**Effect of dimethyl-α-ketoglutarate on human 8988T pancreatic cancer cell metabolites, negative mode**

Human 8988T pancreatic cancer cells were treated for 3 hours with 1 mM dimethyl-α-ketoglutarate, delivered in methyl acetate, and compared with cells given methyl acetate alone. The ester hydrolyses quickly in medium to 5-methyl-α-ketoglutarate and α-ketoglutarate, so cells are exposed to a mixture of these. Extracts were profiled by negative-mode HILIC LC-MS.

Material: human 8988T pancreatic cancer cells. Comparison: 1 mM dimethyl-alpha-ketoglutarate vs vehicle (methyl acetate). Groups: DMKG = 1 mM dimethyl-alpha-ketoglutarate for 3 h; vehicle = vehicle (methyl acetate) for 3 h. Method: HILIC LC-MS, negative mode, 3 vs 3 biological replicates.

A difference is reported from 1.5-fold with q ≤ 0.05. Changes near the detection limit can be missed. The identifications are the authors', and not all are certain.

Of 68 compounds tested, 12 were higher and 1 lower in “DMKG” than in “vehicle”.

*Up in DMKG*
  2-Oxoglutaric acid — 19×, q=8e-09
  Fumaric acid — 4.8×, q=2e-06
  Succinic acid — 4.5×, q=6e-06
  Malic acid — 4.1×, q=3e-06
  D-2-Hydroxyglutaric acid — 3.7×, q=2e-05
  Argininosuccinic acid — 3.5×, q=2e-05
  2-Oxoadipic acid — 2.7×, q=6e-05
  Ureidopropionic acid — 2.4×, q=6e-05
  Citric acid — 2.1×, q=0.02
  Aspartic acid — 2×, q=0.0003
  Pyruvic acid — 1.8×, q=0.02
  cis-Aconitic acid — 1.7×, q=0.009

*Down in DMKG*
  Cystine — 4.3×, q=6e-05

Alongside 2-oxoglutarate, many TCA-cycle and linked metabolites rise: fumarate, succinate, malate, citrate, cis-aconitate and aspartate. Other α-keto acids such as pyruvate and 2-oxoadipate also rise, consistent with the ester or its hydrolysis products affecting α-keto acid metabolism. The 2-hydroxyglutarate signal is labelled as the D form, but this chromatography does not normally separate the two enantiomers.